**Sus scrofa DFFA (DNA fragmentation factor subunit alpha) [F1RHS7]**

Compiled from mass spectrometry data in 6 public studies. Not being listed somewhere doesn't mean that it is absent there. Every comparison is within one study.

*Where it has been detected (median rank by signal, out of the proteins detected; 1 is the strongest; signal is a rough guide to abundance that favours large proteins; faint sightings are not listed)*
  pancreas — #3100 of 6900 (1 study)
  granulosa cells — #2700 of 4300 (1 study)
  pancreatic ductal organoids — #4100 of 8300 (1 study)
  endometrium — #3400 of 5100 (1 study)
  right atrium — #3600 of 5200 (1 study)
  left atrium — #3600 of 5200 (1 study)
  liver — #3900 of 5600 (1 study)